# Mus musculus Capn9, Calpain-9 [Q9D805]

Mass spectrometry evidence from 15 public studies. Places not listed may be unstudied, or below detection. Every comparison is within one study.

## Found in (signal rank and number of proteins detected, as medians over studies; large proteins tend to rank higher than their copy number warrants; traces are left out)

• gastric epithelial cells: no. 1800 of 4400 (1 study)
• small intestine: no. 2500 of 6900 (1 study)
• stomach: no. 3000 of 7400 (2 studies, 2400 to 3500)
• intestinal crypts: no. 2200 of 4100 (1 study)
• cortical GFP-negative cells: no. 2500 of 4700 (1 study)
• colon: no. 3800 of 9400 (2 studies, 3300 to 4300)
• colon epithelial cells: no. 3700 of 7700 (1 study)
• Paneth cells (Mus musculus with Salmonella enterica): no. 3000 of 4600 (1 study)
• large intestine: no. 4200 of 7300 (1 study)
• cerebellum: no. 3800 of 6000 (1 study)
• distal colon: no. 4100 of 6000 (1 study)
• intestinal epithelial cells: no. 5000 of 7300 (1 study)

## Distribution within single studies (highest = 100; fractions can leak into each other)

• stomach 100, large intestine 42

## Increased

• mini-gut organoids grown from mouse Lgr5+ intestinal stem cells in Matrigel; differentiated enterocyte-like state (Wnt inhibition with IWP-2) vs crypt-like state (Wnt stimulation with CHIR99021): 2.1-fold (n=3)
• mini-gut organoids grown in Matrigel from mouse Lgr5+ intestinal stem cells; differentiated (Wnt inhibition, IWP-2) vs crypt-like (Wnt stimulation, CHIR99021): 2.4-fold (n=3)

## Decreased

• intestinal epithelial cells isolated from the colon of mice; wild-type Citrobacter rodentium infection vs uninfected: 2.1-fold (n=2)